== Bacillus subtilis ymaB Protein YmaB ==

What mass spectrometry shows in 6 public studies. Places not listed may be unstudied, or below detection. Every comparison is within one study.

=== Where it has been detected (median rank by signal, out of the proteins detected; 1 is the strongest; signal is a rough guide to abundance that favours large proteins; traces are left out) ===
  cultured cells — no. 740 of 1700 (5 studies, 470 to 1000)
  pellicle biofilm — no. 1300 of 2500 (1 study)

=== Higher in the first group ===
  stressosome component deletion vs wild type, untreated [Bacillus subtilis PY79 cells with clean deletion of rsbRA-rsbS and all other stressosome components vs Bacillus subtilis PY79 wild-type cells]: 2.2x (n=3)
  rsbRA and rsbS stop codons with other stressosome component deletions vs wild type, untreated [Bacillus subtilis PY79 cells with stop codons in rsbRA and rsbS and deletion of other stressosome components vs Bacillus subtilis PY79 wild-type cells]: 1.7x (n=3)

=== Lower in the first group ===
  3% ethanol (60 min) vs untreated, in stressosome deletion strain [Bacillus subtilis PY79 cells with clean deletion of rsbRA-rsbS and all other stressosome components]: 2.2x (n=3)
  3% ethanol (60 min) vs untreated, in rsbRA/rsbS stop-codon strain [Bacillus subtilis PY79 cells with stop codons in rsbRA and rsbS and deletion of other stressosome components]: 1.6x (n=3)